# Sus scrofa XP_013844693.1 tryptophan--tRNA ligase, cytoplasmic

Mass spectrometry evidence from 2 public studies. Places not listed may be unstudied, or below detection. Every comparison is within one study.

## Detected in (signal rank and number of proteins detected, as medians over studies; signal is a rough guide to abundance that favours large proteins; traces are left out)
* muscle satellite cells | rank 240 of 2700 (1 study)
* skeletal muscle | rank 1300 of 2100 (1 study)

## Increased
* differentiated vs proliferating, DMD — satellite cells isolated from skeletal muscle of 3-day-old pigs and expanded in culture — 2.6x (n=4)